== Lipids of whole brain in wild-type male C57BL/6J mice, negative-ion LC-MS/MS (1 to 164 of 329) ==

Whole brains from young adult male C57BL/6J mice were extracted in a single methanol/chloroform phase. The extracts were profiled by reversed-phase LC-MS/MS in negative-ion mode, which detects free fatty acids, acidic phospholipids and sulfated glycosphingolipids, and were annotated with MS-DIAL 4.

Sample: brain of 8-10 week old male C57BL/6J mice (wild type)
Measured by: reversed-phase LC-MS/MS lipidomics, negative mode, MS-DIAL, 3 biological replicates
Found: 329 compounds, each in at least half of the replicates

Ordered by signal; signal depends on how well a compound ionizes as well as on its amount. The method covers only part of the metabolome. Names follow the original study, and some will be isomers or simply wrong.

FA 18:0
FA 20:4
FA 16:0
FA 18:1
PE 18:0_22:6
PS 18:0_22:6
PI 18:0_20:4
FA 22:6
PC 16:0_18:1
PE O-18:1/22:6
PE 18:0_20:4
PE 16:0_22:6
SHexCer 42:2;O2
Cer 18:1;O2/18:0
PC 16:0_16:0
PE O-16:1/22:6
FA 18:2
PS 18:0_18:1
PE O-18:2/20:4
PE O-18:2/22:6
PE O-18:1_20:1
PE O-18:1/20:4
SHexCer 36:1;O2
PI 16:0_20:4
PC 16:0_22:6
PI 18:1_20:4
PE O-16:1/20:4
PC 18:0_18:1
PE O-16:1/18:1
PC 16:0_20:4
PE O-18:1/18:1
PE O-18:2/18:1
FA 20:1
SHexCer 42:1;O2
SHexCer 36:1;O3
PE 18:1_20:4
PE 18:0_18:1
SM 18:1;O2/18:0
PE 18:1_22:6
PE 16:0_18:1
FA 16:1
PC 16:0_18:0
PG 16:0_18:1
FA 22:4
PE 16:0_20:4
PE O-16:1/22:4
HexCer 18:1;O2/25:0;O
FA 20:3
LPC 16:0
PE O-18:1_22:4
PE 18:1_18:1
PC 16:0_16:1
Cer 18:2;O2/18:0
PG 18:0_20:4
LPE 18:0
PC 18:0_20:4
Cer 18:1;O2/24:1
SM 42:1;O2
PE 18:0_22:4
SHexCer 38:1;O3
PS 22:6_22:6
SHexCer 40:1;O2
PS 18:0_22:4
PS 18:1_18:1
PC 18:0_22:6
SHexCer 42:3;O2
PS 18:0_20:4
LPE 22:6
PC 24:0_18:1
PS 16:0_18:1
HexCer 18:1;O2/24:1
PC 18:1_18:1
HexCer 42:0;O2
SHexCer 42:1;O3
PC 18:1_20:4
PC 22:0_18:1
HexCer 18:1;O2/24:0
PS 22:4_22:6
PE O-18:2/20:1
SHexCer 40:1;O3
PS 18:1_22:6
PE O-18:2/22:1
PI 18:0_22:6
LPI 18:0
PI 16:0_22:6
PI 16:0_16:0
Cer 20:1;O2/18:0
PS 18:0_22:5
PE 16:0_22:4
FA 17:0
PG 22:6_22:6
FA 20:5
LPC 18:0
PI 18:0_18:1
PC 16:0_18:2
PC 14:0_16:0
PC 18:1_22:6
PG 16:0_20:4
HexCer 42:1;O2
SHexCer 42:2;O3
LPE O-18:1
SM 18:1;O2/24:1
LPE 18:1
FA 22:5
PS 18:1_20:5
FA 24:1
PI 18:1_18:1
SHexCer 40:2;O3
LPS 22:6
LPE 16:0
FA 20:2
PE O-18:1/22:5
PE 16:1_22:6
LPE 20:4
SHexCer 40:2;O2
PE O-18:2/20:2
PC 18:1_24:1
HexCer 43:1;O2
HexCer 43:2;O2
FA 22:0
PE O-18:1_20:3
FA 22:1
HexCer 20:1;O2/24:0;O
PS 18:0_20:3
LPC 18:1
PE O-18:2/24:1
PC 18:2_22:6
HexCer 18:1;O2/18:0
PE O-18:3_18:1
HexCer 42:3;O2
CL 18:1_18:1_20:4_20:4
PG 18:0_22:6
PE 22:4_22:6
PG 18:1_18:1
PC 16:0_20:3
LPS 18:0
FA 24:0
PE 18:0_20:3
SM 18:1;O2/16:0
PC O-18:1/16:0
PE 18:0_20:1
CL 18:1_18:1_18:1_20:4
CL 18:1_20:4_18:1_22:6
PS 18:0_20:1
Cer 18:1;O2/24:0
SHexCer 38:1;O2
PG 16:0_16:0
CL 18:1_18:2_18:1_20:4
PA 16:0_18:1
PE 18:1_20:1
MGDG O-16:0_18:1
PC 18:0_20:1
HexCer 43:1;O4
LPE O-18:2
MGDG 16:0_16:0
Cer 18:1;O2/22:0
SHexCer 34:1;O2
PE O-18:1_20:0
PE 16:1_18:1
MGDG O-16:0/20:0
LPE O-16:1
HexCer 40:2;O2
PS 42:9
CL 18:1_18:1_18:1_22:6

Docosahexaenoate-containing PE 18:0_22:6 and PS 18:0_22:6 are among the strongest phospholipid signals. Myelin sulfatides such as SHexCer 42:2;O2 are also prominent. Free stearic and arachidonic acids top the list, and brain free fatty acids, especially arachidonic acid, can rise quickly after death through phospholipase activity.